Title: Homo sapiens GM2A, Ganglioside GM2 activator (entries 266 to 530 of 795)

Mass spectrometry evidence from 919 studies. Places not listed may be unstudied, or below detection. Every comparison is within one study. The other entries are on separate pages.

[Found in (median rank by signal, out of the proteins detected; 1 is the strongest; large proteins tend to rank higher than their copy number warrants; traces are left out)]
  2102Ep cells [rank 1700 of 3200 (1 study)]
  293T cells [rank 2700 of 7600 (1 study)]
  skin fibroblasts [rank 2200 of 5100 (4 studies, 1500 to 3500)]
  urothelial cells (Homo sapiens with BK polyomavirus) [rank 2700 of 7500 (1 study)]
  ARPE-19 cells [rank 2500 of 6600 (2 studies, 1900 to 3200)]
  SIG-M5 cells [rank 2400 of 5800 (1 study)]
  blastocyst [rank 2400 of 5800 (1 study)]
  peripheral blood mononuclear cells [rank 2400 of 6100 (4 studies, 2100 to 3200)]
  low-density neutrophils [rank 1800 of 3200 (1 study)]
  SK-MEL-2 cells [rank 2800 of 8000 (1 study)]
  HaCaT cells [rank 2900 of 8400 (3 studies, 1100 to 4300)]
  tonsil [rank 2200 of 5000 (1 study)]
  skeletal muscle myotubes [rank 1800 of 3400 (2 studies, 1600 to 2000)]
  OCI-AML2 cells [rank 2300 of 5200 (2 studies, 1700 to 2800)]
  pelvis bone marrow [rank 2300 of 5500 (1 study)]
  hippocampal graft (Homo sapiens with Mus musculus) [rank 2800 of 7600 (1 study)]
  HEK293T cells [rank 2500 of 6400 (19 studies, middle half 2100 to 3600)]
  induced pluripotent stem cells [rank 2800 of 7500 (14 studies, middle half 2300 to 3300)]
  293T cells (Homo sapiens with Severe acute respiratory syndrome coronavirus 2) [rank 2800 of 7600 (1 study)]
  Purkinje cells [rank 1900 of 3400 (1 study)]
  colon goblet cells [rank 2600 of 6800 (1 study)]
  hippocampus [rank 2100 of 4100 (2 studies, 1400 to 2800)]
  trophectoderm-like cells [rank 3000 of 8600 (1 study)]
  prefrontal cortex [rank 3000 of 8500 (1 study)]
  JSQ-3 cells [rank 1800 of 3300 (1 study)]
  U1 cells (Homo sapiens with Human immunodeficiency virus 1) [rank 2600 of 6400 (1 study)]
  HEK293T cells (Homo sapiens with Severe acute respiratory syndrome coronavirus 2) [rank 2300 of 5200 (1 study)]
  skin tumor [rank 2600 of 6500 (1 study)]
  QH cells [rank 1900 of 3500 (1 study)]
  synovial membrane [rank 2700 of 7000 (1 study)]
  OMM2.5 cells [rank 1900 of 3400 (1 study)]
  enteroids [rank 2600 of 6300 (1 study)]
  3D bone model [rank 1900 of 3300 (1 study)]
  gastric cancer cell lines [rank 2800 of 7500 (1 study)]
  SCaBER cells [rank 2400 of 5400 (1 study)]
  breast tumor [rank 2100 of 4100 (3 studies, 1900 to 2200)]
  BT-474 cells [rank 2900 of 8000 (2 studies, 2700 to 3200)]
  iPSC-derived cardiac cells [rank 2700 of 6800 (1 study)]
  MCF-7 cells [rank 2800 of 7100 (12 studies, middle half 2400 to 3700)]
  CD34+ bone marrow cells [rank 2100 of 4100 (1 study)]
  colorectal tumor [rank 2100 of 4000 (3 studies, 1400 to 2800)]
  jejunal enteroids [rank 2700 of 6700 (1 study)]
  neural stem cell spheroids [rank 1700 of 2600 (1 study)]
  dental pulp stem cells [rank 2200 of 4400 (1 study)]
  BT40 cells [rank 2300 of 4600 (1 study)]
  ML-2 cells [rank 2600 of 5800 (1 study)]
  glioblastoma cells [rank 2900 of 7200 (3 studies, 1900 to 3400)]
  cerebral cortex [rank 2500 of 5600 (3 studies, 1300 to 3200)]
  Mast97 cells [rank 3200 of 8700 (1 study)]
  T24 cells [rank 3000 of 7700 (2 studies, 2700 to 3300)]
  SW480 cells [rank 3100 of 8200 (4 studies, 2300 to 5500)]
  SNU-C5 cells (Homo sapiens with Escherichia coli) [rank 3300 of 9100 (1 study)]
  BT-549 cells [rank 2900 of 7200 (2 studies, 2300 to 3500)]
  substantia nigra [rank 2500 of 5200 (1 study)]
  PC-3 cells [rank 2700 of 6400 (9 studies, middle half 1500 to 3300)]
  WM239A cells [rank 2900 of 7200 (1 study)]
  cervical squamous cell carcinoma cells [rank 2700 of 6300 (1 study)]
  Caco-2 cells (Homo sapiens with Severe acute respiratory syndrome coronavirus 2) [rank 3000 of 7400 (1 study)]
  KCNR cells [rank 3200 of 8700 (1 study)]
  hepatic stellate cells [rank 2800 of 6400 (1 study)]
  THP-1 cells (Homo sapiens with Semliki Forest virus) [rank 2400 of 4900 (1 study)]
  iPSC-derived neurons [rank 2900 of 6800 (6 studies, 1800 to 3800)]
  perirhinal cortex [rank 2400 of 4900 (1 study)]
  foreskin fibroblasts [rank 2500 of 5100 (2 studies, 1800 to 3200)]
  MEG-01 cells [rank 3000 of 7300 (2 studies, 2100 to 3900)]
  pancreatic cancer cell lines [rank 2100 of 3500 (1 study)]
  LX-2 cells [rank 3000 of 7300 (2 studies, 2100 to 3900)]
  SNU-C5 cells [rank 3100 of 8000 (1 study)]
  HFFF2 cells [rank 2900 of 6700 (1 study)]
  HCT116 cells [rank 2900 of 6700 (14 studies, middle half 2400 to 3300)]
  mitral valve [rank 1900 of 3000 (1 study)]
  cartilage chondrocytes [rank 2000 of 3100 (1 study)]
  cancer-associated fibroblasts [rank 2900 of 6700 (2 studies, 2200 to 3700)]
  MOLT-4 cells [rank 2800 of 6100 (1 study)]
  acute myeloid leukemia cells [rank 2400 of 4300 (1 study)]
  ChiPS4 cells [rank 2200 of 3900 (1 study)]
  ovarian carcinoma [rank 2400 of 4400 (1 study)]
  iris [rank 1900 of 2800 (1 study)]
  testis [rank 2800 of 5700 (1 study)]
  thoracic aorta [rank 3000 of 6800 (1 study)]
  umbilical vein endothelial cells [rank 2800 of 5900 (3 studies, 2700 to 3500)]
  vertebra bone marrow [rank 2700 of 5400 (1 study)]
  UT-7 cells [rank 2800 of 5900 (1 study)]
  pancreatic islets [rank 2800 of 5800 (2 studies, 2500 to 3100)]
  colon [rank 2400 of 4400 (5 studies, 1900 to 2700)]
  nasal mucosa [rank 2300 of 4000 (1 study)]
  Calu-3 cells [rank 3200 of 7400 (2 studies, 2200 to 4100)]
  BJ-5ta cells [rank 3000 of 6400 (1 study)]
  HMC3 cells [rank 3300 of 8100 (2 studies, 2500 to 4100)]
  colon submucosa/wall [rank 2000 of 3000 (1 study)]
  articular chondrocytes [rank 3100 of 7200 (1 study)]
  choroid plexus organoids [rank 2900 of 6300 (1 study)]
  HT-1080 cells [rank 3400 of 8200 (3 studies, 2300 to 3700)]
  dermal microvascular endothelial cells [rank 3000 of 6700 (2 studies, 2900 to 3200)]
  SNU-423 cells [rank 3000 of 6600 (1 study)]
  VL-17A cells [rank 2900 of 6100 (1 study)]
  OVCAR-3 cells [rank 3500 of 8700 (2 studies, 2900 to 4100)]
  OCI-AML3 cells [rank 2500 of 4500 (2 studies, 2000 to 3000)]
  A431/CCKBR cells [rank 2200 of 3500 (1 study)]
  Kasumi-1 cells [rank 2900 of 5900 (1 study)]
  stem cell-derived cerebral organoids [rank 2800 of 5600 (1 study)]
  OVCAR-8 cells [rank 3100 of 6600 (1 study)]
  meninges [rank 2100 of 3100 (1 study)]
  GP2d cells [rank 3000 of 6200 (1 study)]
  LS1034 cells [rank 3400 of 7900 (1 study)]
  stem cell-derived cardiomyocyte aggregates [rank 2400 of 4000 (1 study)]
  craniopharyngioma [rank 2800 of 5300 (1 study)]
  EOL-1 cells [rank 2900 of 5900 (1 study)]
  T2 cells [rank 2600 of 4700 (1 study)]
  U2OS cells [rank 3100 of 6600 (9 studies, middle half 2100 to 4000)]
  hepatocyte spheroids [rank 2200 of 3200 (1 study)]
  jejunal mucosa [rank 3100 of 6400 (1 study)]
  myotubes [rank 2700 of 4800 (1 study)]
  pancreatic neuroendocrine neoplasm [rank 3300 of 7000 (1 study)]
  NCI-H1975 cells [rank 3500 of 7900 (1 study)]
  medulloblastoma [rank 3400 of 7700 (2 studies, 3300 to 3500)]
  neural stem cells [rank 3600 of 8400 (2 studies, 3100 to 4100)]
  endometrium [rank 2500 of 4000 (1 study)]
  LP-1 cells [rank 3500 of 8100 (1 study)]
  medulloblastoma tumor [rank 3600 of 8300 (1 study)]
  pancreas [rank 3100 of 6200 (3 studies, 2300 to 3700)]
  Huh7 cells (Homo sapiens with Severe acute respiratory syndrome coronavirus 2) [rank 3400 of 7600 (1 study)]
  U-87 MG cells [rank 3500 of 7900 (2 studies, 2800 to 4200)]
  NCI-H929 cells [rank 3700 of 8500 (1 study)]
  prostate cancer cells [rank 3600 of 8400 (2 studies, 3600 to 3700)]
  heart left ventricle [rank 3300 of 6800 (2 studies, 3000 to 3500)]
  SaOS-2 cells [rank 2900 of 5400 (2 studies, 1500 to 4400)]
  Jurkat cells [rank 3500 of 7500 (5 studies, 3100 to 4700)]
  brain microvascular endothelial cells [rank 3200 of 6500 (2 studies, 3000 to 3400)]
  Merkel cell carcinoma xenograft tumor (Homo sapiens with Mus musculus) [rank 4100 of 11000 (1 study)]
  PEER cells [rank 2300 of 3400 (1 study)]
  SH-SY5Y cells [rank 3500 of 7500 (9 studies, middle half 2300 to 4100)]
  rectal cancer [rank 2500 of 4000 (1 study)]
  MRC-5 cells [rank 3100 of 5900 (1 study)]
  MIA PaCa-2 cells [rank 3100 of 6000 (4 studies, 2600 to 4000)]
  Hs 578T cells [rank 3100 of 5800 (1 study)]
  paraganglioma [rank 2400 of 3500 (1 study)]
  HEK293 cells [rank 3400 of 7100 (20 studies, middle half 2200 to 4100)]
  brain [rank 2900 of 5100 (1 study)]
  cerebellum [rank 2500 of 3800 (1 study)]
  LNCaP AI cells [rank 3400 of 6700 (1 study)]
  T-ALL cells [rank 3500 of 7500 (1 study)]
  A549 cells (Homo sapiens with Influenza A virus) [rank 3800 of 8800 (2 studies, 2500 to 5200)]
  cortical organoids [rank 2900 of 4900 (3 studies, 900 to 3200)]
  MDA-MB-231 cells [rank 3500 of 7000 (7 studies, 2100 to 5500)]
  PL-21 cells [rank 3100 of 5700 (1 study)]
  AGS cells [rank 3000 of 5300 (3 studies, 2000 to 3200)]
  patient-derived glioblastoma cells [rank 2600 of 4100 (1 study)]
  KYSE-270 cells [rank 3800 of 8300 (1 study)]
  iPSC-derived neural cells [rank 3800 of 8300 (1 study)]
  left ventricle [rank 2800 of 4700 (4 studies, 2100 to 3700)]
  gingival fibroblasts (Homo sapiens with Human alphaherpesvirus 1) [rank 3000 of 5200 (1 study)]
  cancer cell lines [rank 3400 of 6600 (1 study)]
  NB4 cells [rank 2900 of 4900 (2 studies, 1900 to 4000)]
  intermediate monocytes [rank 2700 of 4100 (1 study)]
  HepG2 cells [rank 3700 of 7700 (13 studies, middle half 3500 to 4100)]
  anterior lens capsule [rank 3100 of 5500 (1 study)]
  NCI-H292 cells [rank 3300 of 6000 (1 study)]
  dermal lymphatic endothelial cells [rank 2900 of 4600 (1 study)]
  cardiac fibroblasts [rank 2700 of 3900 (1 study)]
  liver [rank 3000 of 5000 (8 studies, middle half 2700 to 3400)]
  HAP1 cells [rank 3600 of 7000 (9 studies, middle half 2700 to 4200)]
  RKO cells [rank 3700 of 7300 (1 study)]
  MAST109 cells [rank 4000 of 8700 (1 study)]
  MRC-5 cells (Homo sapiens with Simian adenovirus Y25 with Severe acute respiratory syndrome coronavirus 2) [rank 3300 of 5900 (1 study)]
  IMR-90 cells [rank 3800 of 7500 (1 study)]
  SK-N-BE(2) cells [rank 3800 of 7600 (1 study)]
  pancreatic stellate cells [rank 2800 of 4200 (1 study)]
  glioma stem cells [rank 4000 of 8500 (2 studies, 3400 to 4700)]
  Huh7 cells (Homo sapiens with SARS coronavirus) [rank 3500 of 6500 (1 study)]
  SUM159PT cells [rank 3200 of 5400 (2 studies, 2700 to 3700)]
  THP-1 macrophages (Homo sapiens with Vaccinia virus) [rank 3700 of 7200 (1 study)]
  aortic smooth muscle cells [rank 3200 of 5300 (1 study)]
  BT-20 cells [rank 4000 of 8100 (1 study)]
  Huh7 xenograft tumor (Homo sapiens with Mus musculus) [rank 2900 of 4400 (1 study)]
  A549 cells [rank 3800 of 7500 (12 studies, middle half 3400 to 4400)]
  patient-derived tumoroids [rank 3600 of 6600 (1 study)]
  sperm [rank 3700 of 6800 (2 studies, 3100 to 4300)]
  Caco-2 cells [rank 3800 of 7100 (2 studies, 2900 to 4700)]
  right atrium [rank 3200 of 5200 (1 study)]
  RC-K8 cells [rank 4000 of 7800 (1 study)]
  MFM223 and MDA-MB-231 cells [rank 3800 of 6900 (1 study)]
  jejunal enterocytes [rank 3600 of 6200 (1 study)]
  LPS141 cells [rank 3700 of 6600 (1 study)]
  SET-2 cells [rank 3500 of 5900 (1 study)]
  HFF-1 cells (Homo sapiens with Human betaherpesvirus 5) [rank 3300 of 5100 (1 study)]
  LS180 cells [rank 4800 of 11000 (1 study)]
  JJN-3 cells [rank 4200 of 8400 (1 study)]
  tumor [rank 3600 of 6200 (1 study)]
  OCI-AML5 cells [rank 3600 of 5900 (1 study)]
  A-498 cells [rank 4000 of 7400 (1 study)]
  HT-29 cells [rank 4500 of 9100 (3 studies, 3900 to 5300)]
  SK-MEL-147 cells [rank 4200 of 8000 (1 study)]
  MCF7 and T47D cells [rank 4000 of 7400 (1 study)]
  white matter [rank 3900 of 6900 (1 study)]
  RCC4 cells [rank 3700 of 6300 (1 study)]
  colon organoids [rank 4100 of 7400 (1 study)]
  DAOY cells [rank 4000 of 7000 (1 study)]
  Calu-3 cells (Homo sapiens with Severe acute respiratory syndrome coronavirus 2) [rank 4100 of 7400 (3 studies, 2500 to 4100)]
  Huh7 cells [rank 4100 of 7600 (7 studies, 2200 to 6900)]
  mammary xenograft tumor (Homo sapiens with Mus musculus) [rank 4300 of 8100 (1 study)]
  K562 cells [rank 4100 of 7500 (11 studies, middle half 1900 to 4500)]
  Capan-2 cells [rank 3400 of 4900 (1 study)]
  H460 cells [rank 3900 of 6500 (1 study)]
  LS174T cells [rank 3700 of 6000 (1 study)]
  hepatocytes [rank 3500 of 5200 (2 studies, 3300 to 3600)]
  ovarian clear cell carcinoma cells [rank 3800 of 6100 (1 study)]
  TEX cells [rank 4000 of 6800 (1 study)]
  colorectal cancer organoids [rank 3900 of 6300 (2 studies, 3500 to 4300)]
  U251 cells [rank 4000 of 6600 (2 studies, 2900 to 5200)]
  CD4+CCR6+ T cells [rank 3500 of 5000 (1 study)]
  T-REx-293 cells [rank 4700 of 8900 (1 study)]
  cultured breast cell line [rank 4200 of 6900 (1 study)]
  Panc 10.05 cells [rank 3700 of 5500 (1 study)]
  RS4;11 cells [rank 3800 of 5800 (1 study)]
  KG-1 cells [rank 3900 of 6000 (1 study)]
  HMy2.C1R cells [rank 4400 of 7700 (1 study)]
  HFFF2 cells (Homo sapiens with Human betaherpesvirus 5) [rank 4200 of 6800 (1 study)]
  CD4+ T cells [rank 4500 of 7700 (2 studies, 3800 to 5100)]
  cholangiocytes [rank 4400 of 7500 (1 study)]
  OV231 cells [rank 4300 of 7200 (1 study)]
  SU.86.86 cells [rank 4500 of 7900 (1 study)]
  Flp-In 293 cells [rank 4600 of 7700 (1 study)]
  OPM-2 cells [rank 4800 of 8100 (1 study)]
  CD34+ hematopoietic stem/progenitor cells [rank 4400 of 7000 (1 study)]
  GAMG cells [rank 4400 of 7000 (2 studies, 3800 to 5100)]
  Huh7 cells (Homo sapiens with MERS coronavirus) [rank 4400 of 6900 (1 study)]
  AsPC-1 cells [rank 4400 of 6700 (1 study)]
  HUVEC-CS cells [rank 4100 of 5900 (1 study)]
  SKOV3-IP1 cells [rank 4300 of 6300 (1 study)]
  A2780 cells [rank 4700 of 7600 (2 studies, 4100 to 5400)]
  SW1990 cells [rank 4600 of 7000 (1 study)]
  A549 cells (Homo sapiens with Simian adenovirus Y25 with Severe acute respiratory syndrome coronavirus 2) [rank 4400 of 6400 (1 study)]
  HEK293 Flp-In cells [rank 5100 of 8400 (1 study)]
  LM2 cells [rank 4900 of 7400 (1 study)]
  A375 cells [rank 5200 of 8100 (3 studies, 2600 to 5700)]
  hTERT RPE-1 cells [rank 5100 of 7800 (2 studies, 4600 to 5600)]
  embryoid bodies [rank 4900 of 7200 (1 study)]
  D283 Med cells [rank 5700 of 9600 (1 study)]
  1BR3-hTERT cells [rank 5100 of 7400 (1 study)]
  NALM-6 cells [rank 5300 of 8100 (1 study)]
  HFFF-TERT fibroblasts (Homo sapiens with Human betaherpesvirus 5) [rank 5300 of 7800 (1 study)]
  SW1463 cells [rank 5900 of 8600 (1 study)]
  PSN1 cells [rank 6000 of 8900 (1 study)]

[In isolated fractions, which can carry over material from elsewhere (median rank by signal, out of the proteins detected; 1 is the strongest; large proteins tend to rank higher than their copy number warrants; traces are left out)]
  colorectal cancer organoids, culture medium [rank 61 of 3700 (1 study)]
  urine, light chain extract [rank 14 of 160 (1 study)]
  HEK293T cells, lysosomes [rank 76 of 2700 (1 study)]
  cerebrospinal fluid, bead-enriched fraction [rank 63 of 880 (1 study)]
  dental calculus, insoluble fraction (microbial community with Homo sapiens) [rank 38 of 290 (1 study)]
  HBEC34-KT cells, culture medium [rank 90 of 1400 (1 study)]
  HBEC3-KT cells, culture medium [rank 58 of 460 (1 study)]
  keratinocytes, culture medium [rank 110 of 1600 (1 study)]
  JEG-3 cells, extracellular vesicles [rank 120 of 1600 (1 study)]
  Caco-2 cells, culture medium [rank 140 of 2200 (1 study)]
  amniotic fluid, depleted of abundant proteins (Homo sapiens with Human cytomegalovirus) [rank 97 of 960 (1 study)]
  UL3 cells, acid-soluble proteins [rank 59 of 340 (1 study)]
  urine, extracellular vesicles [rank 160 of 2200 (4 studies, 20 to 300)]
  nasal epithelial cells, mucus [rank 230 of 4000 (1 study)]
  cerebrospinal fluid, extracellular vesicles [rank 140 of 1300 (1 study)]
  WI-26 fibroblasts, culture medium [rank 200 of 2000 (1 study)]
  JEG-3 cells, extracellular vesicles (Homo sapiens with Zika virus) [rank 180 of 1600 (1 study)]
  H1975 cells, culture medium [rank 120 of 640 (1 study)]
  monocyte-derived macrophages, culture medium [rank 150 of 930 (1 study)]
  HEK293 cells, culture medium [rank 240 of 1900 (2 studies, 140 to 330)]
  NB-19 cells, culture medium [rank 150 of 750 (1 study)]